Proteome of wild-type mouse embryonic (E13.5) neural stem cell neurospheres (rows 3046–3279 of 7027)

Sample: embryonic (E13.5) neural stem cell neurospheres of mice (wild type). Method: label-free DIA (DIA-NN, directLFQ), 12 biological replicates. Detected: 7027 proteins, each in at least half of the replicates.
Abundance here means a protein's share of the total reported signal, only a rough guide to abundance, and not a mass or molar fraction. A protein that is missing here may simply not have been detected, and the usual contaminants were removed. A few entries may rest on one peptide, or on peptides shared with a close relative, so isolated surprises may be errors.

• Snta1 Alpha-1-syntrophin [Q61234] [33 ppm]
• Mrps26 Small ribosomal subunit protein mS26 [Q80ZS3] [33 ppm]
• Rmdn3 Regulator of microtubule dynamics protein 3 [Q3UJU9] [33 ppm]
• Drap1 Dr1-associated corepressor [Q9D6N5] [33 ppm]
• Cryzl1 Quinone oxidoreductase-like protein 1 [Q921W4] [33 ppm]
• Sfr1 Swi5-dependent recombination DNA repair protein 1 homolog [Q8BP27] [33 ppm]
• Gnl2 Nucleolar GTP-binding protein 2 [Q99LH1] [33 ppm]
• Rab5b Ras-related protein Rab-5B [P61021] [33 ppm]
• Rprd1a Regulation of nuclear pre-mRNA domain-containing protein 1A [Q8VDS4] [33 ppm]
• Guk1 Guanylate kinase [Q64520] [33 ppm]
• Ttyh3 Protein tweety homolog 3 [Q6P5F7] [33 ppm]
• Man2a2 Alpha-mannosidase 2x [Q8BRK9] [33 ppm]
• Plxnb3 Plexin-B3 [Q9QY40] [33 ppm, detected in 11 of 12]
• Plcd1 1-phosphatidylinositol 4,5-bisphosphate phosphodiesterase delta-1 [Q8R3B1] [33 ppm]
• Sumo1 Small ubiquitin-related modifier 1 [P63166] [33 ppm]
• Glrx2 Glutaredoxin-2, mitochondrial [Q923X4] [33 ppm]
• Cbx1 Chromobox protein homolog 1 [P83917] [33 ppm]
• Rab24 Ras-related protein Rab-24 [P35290] [33 ppm]
• Evi5 Ecotropic viral integration site 5 protein [P97366] [33 ppm]
• Polr2g DNA-directed RNA polymerase II subunit RPB7 [P62488] [33 ppm]
• Denr Density-regulated protein [Q9CQJ6] [33 ppm]
• Ece1 Endothelin-converting enzyme 1 [Q4PZA2] [33 ppm]
• Dcx Neuronal migration protein doublecortin [O88809] [33 ppm]
• Csnk1d/Csnk1e Casein kinase I isoform delta [Q9DC28] [33 ppm]
• Lyar Cell growth-regulating nucleolar protein [Q08288] [33 ppm]
• Tcaf1 TRPM8 channel-associated factor 1 [Q8BNE1] [33 ppm]
• Tbc1d17 TBC1 domain family member 17 [Q8BYH7] [33 ppm]
• Vps52 Vacuolar protein sorting-associated protein 52 homolog [Q8C754] [33 ppm]
• Micu1 Calcium uptake protein 1, mitochondrial [Q8VCX5] [33 ppm]
• Fam3c Protein FAM3C [Q91VU0] [32 ppm]
• Herc4 Probable E3 ubiquitin-protein ligase HERC4 [Q6PAV2] [32 ppm]
• Sf3b6 Splicing factor 3B subunit 6 [P59708] [32 ppm]
• Has1 Hyaluronan synthase 1 [Q61647] [32 ppm, detected in 6 of 12]
• Mtmr1 Phosphatidylinositol-3-phosphate phosphatase MTMR1 [Q9Z2C4] [32 ppm]
• Smad1/Smad5 Mothers against decapentaplegic homolog 1 [P70340] [32 ppm]
• Mrpl17 Large ribosomal subunit protein bL17m [Q9D8P4] [32 ppm]
• Mlycd Malonyl-CoA decarboxylase, mitochondrial [Q99J39] [32 ppm]
• Cwf19l1 CWF19-like protein 1 [Q8CI33] [32 ppm]
• Ate1 Arginyl-tRNA--protein transferase 1 [Q9Z2A5] [32 ppm]
• Plp1 Myelin proteolipid protein [P60202] [32 ppm, detected in 8 of 12]
• Zc3h11a Zinc finger CCCH domain-containing protein 11A [Q6NZF1] [32 ppm]
• Cnpy4 Protein canopy homolog 4 [Q8BQ47] [32 ppm]
• Nop9 Nucleolar protein 9 [Q8BMC4] [32 ppm]
• Eipr1 EARP and GARP complex-interacting protein 1 [Q8K0G5] [32 ppm]
• Stn1 CST complex subunit STN1 [Q8K2X3] [32 ppm]
• P3h1 Prolyl 3-hydroxylase 1 [Q3V1T4] [32 ppm]
• Alkbh5 RNA demethylase ALKBH5 [Q3TSG4] [32 ppm]
• Apc Adenomatous polyposis coli protein [Q61315] [32 ppm]
• Rfx3 Transcription factor RFX3 [P48381] [32 ppm]
• Dgkz Diacylglycerol kinase zeta [Q80UP3] [32 ppm]
• Gstt1 Glutathione S-transferase theta-1 [Q64471] [32 ppm]
• Mmgt1 ER membrane protein complex subunit 5 [Q8K273] [32 ppm]
• Lztfl1 Leucine zipper transcription factor-like protein 1 [Q9JHQ5] [32 ppm]
• Mest Mesoderm-specific transcript protein [Q07646] [32 ppm]
• Rbm6 RNA binding motif protein 6 [S4R1W5] [32 ppm]
• Aup1 Lipid droplet-regulating VLDL assembly factor AUP1 [P70295] [32 ppm]
• Rnaseh2a Ribonuclease H2 subunit A [Q9CWY8] [32 ppm]
• Heatr6 HEAT repeat-containing protein 6 [Q6P1G0] [32 ppm]
• Gfpt2 Glutamine--fructose-6-phosphate aminotransferase [isomerizing] 2 [Q9Z2Z9] [32 ppm]
• Pabpc2 Polyadenylate-binding protein [Q62029] [32 ppm]
• Cdkal1 Threonylcarbamoyladenosine tRNA methylthiotransferase [Q91WE6] [32 ppm]
• Grpel1 GrpE protein homolog 1, mitochondrial [Q99LP6] [32 ppm]
• Mphosph10 U3 small nucleolar ribonucleoprotein protein MPP10 [Q810V0] [32 ppm]
• Mtfr1l Mitochondrial fission regulator 1-like [Q9CWE0] [32 ppm]
• Kif2c Kinesin-like protein KIF2C [Q922S8] [31 ppm]
• Mix23 Protein MIX23 [Q8R3Q6] [31 ppm]
• Gstk1 Glutathione S-transferase kappa 1 [Q9DCM2] [31 ppm]
• Gmpr GMP reductase 1 [Q9DCZ1] [31 ppm]
• Camk2a/Camk2b/Camk2d Calcium/calmodulin-dependent protein kinase type II subunit alpha [P11798] [31 ppm]
• Atp6ap2 Renin receptor [Q9CYN9] [31 ppm]
• Exog Nuclease EXOG, mitochondrial [Q8C163] [31 ppm]
• Sord Sorbitol dehydrogenase [Q64442] [31 ppm]
• Exosc5 Exosome complex component RRP46 [Q9CRA8] [31 ppm]
• Pola1 DNA polymerase alpha catalytic subunit [P33609] [31 ppm]
• Upf2 Regulator of nonsense transcripts 2 [A2AT37] [31 ppm]
• Myh14 Myosin-14 [Q6URW6] [31 ppm]
• Dctn3 Dynactin subunit 3 [Q9Z0Y1] [31 ppm]
• Utp4 U3 small nucleolar RNA-associated protein 4 homolog [Q8R2N2] [31 ppm]
• Mpdz Multiple PDZ domain protein [Q8VBX6] [31 ppm]
• Sos1 Son of sevenless homolog 1 [Q62245] [31 ppm]
• App Amyloid-beta precursor protein [P12023] [31 ppm]
• Saal1 Protein SAAL1 [Q9D2C2] [31 ppm]
• Parn Poly(A)-specific ribonuclease PARN [Q8VDG3] [31 ppm]
• Brox BRO1 domain-containing protein BROX [Q8K2Q7] [31 ppm]
• Tmem30a Cell cycle control protein 50A [Q8VEK0] [31 ppm]
• Tars3 Threonine--tRNA ligase 2, cytoplasmic [Q8BLY2] [31 ppm]
• Lzic Protein LZIC [Q8K3C3] [31 ppm]
• Pym1 Partner of Y14 and mago [Q8CHP5] [31 ppm]
• Ipo8 Importin-8 [Q7TMY7] [31 ppm]
• Ubash3b Ubiquitin-associated and SH3 domain-containing protein B [Q8BGG7] [31 ppm]
• Or9g3 Olfactory receptor [Q8VFJ7] [31 ppm, detected in 8 of 12]
• Micu2 Calcium uptake protein 2, mitochondrial [Q8CD10] [31 ppm]
• Lemd3 Inner nuclear membrane protein Man1 [Q9WU40] [31 ppm]
• Rif1 Telomere-associated protein RIF1 [Q6PR54] [31 ppm]
• Tmx4 Thioredoxin-related transmembrane protein 4 [Q8C0L0] [31 ppm]
• Pals1 Protein PALS1 [Q9JLB2] [31 ppm]
• Erlin1 Erlin-1 [Q91X78] [31 ppm]
• Micos13 MICOS complex subunit MIC13 [Q8R404] [31 ppm]
• Ap3m2/Ap3m1 AP-3 complex subunit mu-2 [Q8R2R9] [31 ppm]
• G6pd2/G6pdx Glucose-6-phosphate 1-dehydrogenase 2 [P97324] [31 ppm]
• Ncor1 Nuclear receptor corepressor 1 [Q60974] [31 ppm]
• Trmt1l tRNA (guanine(27)-N(2))-dimethyltransferase [A2RSY6] [31 ppm]
• Kdm3a Lysine-specific demethylase 3A [Q6PCM1] [31 ppm]
• Bud31 Protein BUD31 homolog [Q6PGH1] [31 ppm]
• Ndufv2 NADH dehydrogenase [ubiquinone] flavoprotein 2, mitochondrial [Q9D6J6] [31 ppm]
• Sall3 Sal-like protein 3 [Q62255] [31 ppm]
• Slirp SRA stem-loop-interacting RNA-binding protein, mitochondrial [Q9D8T7] [30 ppm]
• Impdh1 Inosine-5'-monophosphate dehydrogenase 1 [P50096] [30 ppm]
• Pnkp Bifunctional polynucleotide phosphatase/kinase [Q9JLV6] [30 ppm]
• Ostf1 Osteoclast-stimulating factor 1 [Q62422] [30 ppm]
• Polb DNA polymerase beta [Q8K409] [30 ppm]
• Syn2 Synapsin-2 [Q64332] [30 ppm]
• Cnot2 CCR4-NOT transcription complex subunit 2 [Q8C5L3] [30 ppm, detected in 11 of 12]
• Rrp1 Ribosomal RNA processing protein 1 homolog A [P56183] [30 ppm]
• Trim32 E3 ubiquitin-protein ligase TRIM32 [Q8CH72] [30 ppm]
• Pak1ip1 p21-activated protein kinase-interacting protein 1 [Q9DCE5] [30 ppm]
• Rps6kb1 Ribosomal protein S6 kinase beta-1 [Q8BSK8] [30 ppm]
• Ubr7 Putative E3 ubiquitin-protein ligase UBR7 [Q8BU04] [30 ppm]
• Med24 Mediator of RNA polymerase II transcription subunit 24 [Q99K74] [30 ppm]
• Rexo2 Oligoribonuclease, mitochondrial [Q9D8S4] [30 ppm]
• Kif21a Kinesin-like protein KIF21A [Q9QXL2] [30 ppm]
• Nrm Nurim [Q8VC65] [30 ppm]
• Dcaf1 DDB1- and CUL4-associated factor 1 [Q80TR8] [30 ppm]
• Casp7 Caspase-7 [P97864] [30 ppm]
• Nudt16l1 Tudor-interacting repair regulator protein [Q8VHN8] [30 ppm]
• Cdk16/Cdk17 Cyclin-dependent kinase 16 [Q04735] [30 ppm]
• Mboat7 Membrane-bound acylglycerophosphatidylinositol O-acyltransferase MBOAT7 [Q8CHK3] [30 ppm]
• Rrp9 U3 small nucleolar RNA-interacting protein 2 [Q91WM3] [30 ppm]
• Sycp2 Synaptonemal complex protein 2 [Q9CUU3] [30 ppm, detected in 8 of 12]
• Lias Lipoyl synthase, mitochondrial [Q99M04] [30 ppm]
• Mia2 Melanoma inhibitory activity protein 2 [Q91ZV0] [30 ppm]
• Armt1 Damage-control phosphatase ARMT1 [A6H630] [30 ppm]
• Lactb2 Endoribonuclease LACTB2 [Q99KR3] [30 ppm]
• Kif13a Kinesin-like protein KIF13A [Q9EQW7] [30 ppm]
• Agpat5 1-acyl-sn-glycerol-3-phosphate acyltransferase epsilon [Q9D1E8] [30 ppm]
• Mrpl58 Large ribosomal subunit protein mL62 [Q8R035] [30 ppm]
• Amer2 APC membrane recruitment protein 2 [Q8CCJ4] [30 ppm]
• Mtnd5 NADH-ubiquinone oxidoreductase chain 5 [P03921] [30 ppm]
• Ndufb8 NADH dehydrogenase [ubiquinone] 1 beta subcomplex subunit 8, mitochondrial [Q9D6J5] [30 ppm]
• Slc35b2 Adenosine 3'-phospho 5'-phosphosulfate transporter 1 [Q91ZN5] [30 ppm]
• Spryd4 SPRY domain-containing protein 4 [Q91WK1] [30 ppm]
• Ythdf1 YTH domain-containing family protein 1 [P59326] [30 ppm]
• Mars2 Methionine--tRNA ligase, mitochondrial [Q499X9] [30 ppm]
• Wdr75 WD repeat-containing protein 75 [Q3U821] [29 ppm]
• Srek1 Splicing regulatory glutamine/lysine-rich protein 1 [Q8BZX4] [29 ppm]
• Cntfr Ciliary neurotrophic factor receptor subunit alpha [O88507] [29 ppm]
• Arfgef1 Brefeldin A-inhibited guanine nucleotide-exchange protein 1 [G3X9K3] [29 ppm]
• Grsf1 G-rich sequence factor 1 [Q8C5Q4] [29 ppm]
• Dynll2 Dynein light chain 2, cytoplasmic [Q9D0M5] [29 ppm]
• Pom121 Nuclear envelope pore membrane protein POM 121 [Q8K3Z9] [29 ppm]
• Rngtt mRNA-capping enzyme [O55236] [29 ppm]
• Nrf1 Nuclear respiratory factor 1 [Q9WU00] [29 ppm]
• Armc10 Armadillo repeat-containing protein 10 [Q9D0L7] [29 ppm]
• Asap1 Arf-GAP with SH3 domain, ANK repeat and PH domain-containing protein 1 [Q9QWY8] [29 ppm]
• Brd2 Bromodomain-containing protein 2 [Q7JJ13] [29 ppm]
• Prkag1 5'-AMP-activated protein kinase subunit gamma-1 [O54950] [29 ppm]
• Hells Lymphocyte-specific helicase [Q60848] [29 ppm]
• Abhd10 Palmitoyl-protein thioesterase ABHD10, mitochondrial [Q6PE15] [29 ppm]
• Foxk2 Forkhead box protein K2 [Q3UCQ1] [29 ppm]
• Ikbip Inhibitor of nuclear factor kappa-B kinase-interacting protein [Q9DBZ1] [29 ppm]
• Ppil2 RING-type E3 ubiquitin-protein ligase PPIL2 [Q9D787] [29 ppm]
• Atg2b Autophagy-related protein 2 homolog B [Q80XK6] [29 ppm]
• Marchf5 E3 ubiquitin-protein ligase MARCHF5 [Q3KNM2] [29 ppm]
• Slc2a3 Solute carrier family 2, facilitated glucose transporter member 3 [P32037] [29 ppm]
• Tacc2 Transforming acidic coiled-coil-containing protein 2 [Q9JJG0] [29 ppm]
• Nars2 Asparaginyl-tRNA synthetase [Q8BGV0] [29 ppm]
• Ints9 Integrator complex subunit 9 [Q8K114] [29 ppm]
• Rnf2 E3 ubiquitin-protein ligase RING2 [Q9CQJ4] [29 ppm]
• Hid1 Protein HID1 [Q8R1F6] [29 ppm]
• Aplp2 Amyloid beta precursor like protein 2 [Q06335] [29 ppm]
• Mfn2 Mitofusin-2 [Q80U63] [29 ppm]
• Them4 Acyl-coenzyme A thioesterase THEM4 [Q3UUI3] [29 ppm]
• Ppm1l Protein phosphatase 1L [Q8BHN0] [29 ppm]
• Ina Alpha-internexin [P46660] [29 ppm]
• Eef1a2 Elongation factor 1-alpha 2 [P62631] [29 ppm]
• Trmu Mitochondrial tRNA-specific 2-thiouridylase 1 [Q9DAT5] [29 ppm]
• Stim2 Stromal interaction molecule 2 [P83093] [29 ppm]
• Pex3 Peroxisomal biogenesis factor 3 [Q9QXY9] [29 ppm]
• Pum2 Pumilio homolog 2 [Q80U58] [29 ppm]
• Dhx8 ATP-dependent RNA helicase DHX8 [A2A4P0] [29 ppm]
• Arrb2 Beta-arrestin-2 [Q91YI4] [29 ppm]
• Ccs Copper chaperone for superoxide dismutase [Q9WU84] [29 ppm]
• Cnot7 CCR4-NOT transcription complex subunit 7 [Q60809] [29 ppm]
• Txnrd2 Thioredoxin reductase 2, mitochondrial [Q9JLT4] [29 ppm]
• Mettl13 eEF1A lysine and N-terminal methyltransferase [Q91YR5] [29 ppm]
• Mrpl48 Large ribosomal subunit protein mL48 [Q8JZS9] [29 ppm]
• Sptlc1 Serine palmitoyltransferase 1 [O35704] [29 ppm]
• Mri1 Methylthioribose-1-phosphate isomerase [Q9CQT1] [29 ppm]
• Rab39b Ras-related protein Rab-39B [Q8BHC1] [29 ppm]
• Hmga1 High mobility group protein HMG-I/HMG-Y [P17095] [29 ppm]
• Chn2 Beta-chimaerin [Q80XD1] [29 ppm]
• Cggbp1 CGG triplet repeat-binding protein 1 [Q8BHG9] [29 ppm]
• Garem2 GRB2-associated and regulator of MAPK protein 2 [Q6PAJ3] [28 ppm]
• Adam17 Disintegrin and metalloproteinase domain-containing protein 17 [Q9Z0F8] [28 ppm]
• Aga N(4)-(beta-N-acetylglucosaminyl)-L-asparaginase [Q64191] [28 ppm]
• Mlf2 Myeloid leukemia factor 2 [Q99KX1] [28 ppm]
• Rad23a/Rad23b UV excision repair protein RAD23 homolog A [P54726] [28 ppm]
• Hras GTPase HRas [Q61411] [28 ppm]
• Arhgef26 Rho guanine nucleotide exchange factor 26 [D3YYY8] [28 ppm]
• Pomgnt2 Protein O-linked-mannose beta-1,4-N-acetylglucosaminyltransferase 2 [Q8BW41] [28 ppm]
• Adar Double-stranded RNA-specific adenosine deaminase [Q99MU3] [28 ppm]
• Rhbdf1 Inactive rhomboid protein 1 [Q6PIX5] [28 ppm]
• Paxbp1 PAX3- and PAX7-binding protein 1 [P58501] [28 ppm]
• Nt5c3a Cytosolic 5'-nucleotidase 3A [Q9D020] [28 ppm]
• Hdhd5 Haloacid dehalogenase-like hydrolase domain-containing 5 [Q91WM2] [28 ppm]
• Cog5 Conserved oligomeric Golgi complex subunit 5 [Q8C0L8] [28 ppm]
• Adcyap1r1 Pituitary adenylate cyclase-activating polypeptide type I receptor [P70205] [28 ppm]
• Prkab1 5'-AMP-activated protein kinase subunit beta-1 [Q9R078] [28 ppm]
• Pus10 tRNA pseudouridine synthase Pus10 [Q9D3U0] [28 ppm]
• Dennd6a Protein DENND6A [Q8BH65] [28 ppm]
• Eri3 ERI1 exoribonuclease 3 [Q8C460] [28 ppm]
• Nudt3 Diphosphoinositol polyphosphate phosphohydrolase 1 [Q9JI46] [28 ppm]
• Ncapd3 Condensin-2 complex subunit D3 [Q6ZQK0] [28 ppm]
• Ctif CBP80/20-dependent translation initiation factor [Q6PEE2] [28 ppm]
• Arrb1 Beta-arrestin-1 [Q8BWG8] [28 ppm]
• Gng12 Guanine nucleotide-binding protein G(I)/G(S)/G(O) subunit gamma-12 [Q9DAS9] [28 ppm]
• Setdb1 Histone-lysine N-methyltransferase SETDB1 [O88974] [28 ppm]
• Q6PIU9 Uncharacterized protein FLJ45252 homolog [28 ppm]
• Kif15 Kinesin-like protein KIF15 [Q6P9L6] [28 ppm]
• Rbm7 RNA-binding protein 7 [Q9CQT2] [28 ppm]
• Trmt5 tRNA (guanine(37)-N(1))-methyltransferase [Q9D0C4] [28 ppm]
• Parvb Beta-parvin [Q9ES46] [28 ppm]
• Txn2 Thioredoxin, mitochondrial [P97493] [28 ppm]
• Ctsz Cathepsin Z [Q9WUU7] [28 ppm]
• Mapk7 Mitogen-activated protein kinase 7 [Q9WVS8] [28 ppm]
• Smg9 Nonsense-mediated mRNA decay factor SMG9 [Q9DB90] [28 ppm]
• Fahd1 Oxaloacetate tautomerase FAHD1, mitochondrial [Q8R0F8] [28 ppm]
• Gss Glutathione synthetase [P51855] [28 ppm]
• Bnip1 Vesicle transport protein SEC20 [Q6QD59] [28 ppm]
• Diaph1 Protein diaphanous homolog 1 [O08808] [28 ppm]
• Eif4e2 Eukaryotic translation initiation factor 4E type 2 [Q8BMB3] [28 ppm]
• Klc2 Kinesin light chain 2 [O88448] [28 ppm]
• Xrn1 5'-3' exoribonuclease 1 [P97789] [28 ppm]
• Hirip3 HIRA-interacting protein 3 [Q8BLH7] [28 ppm]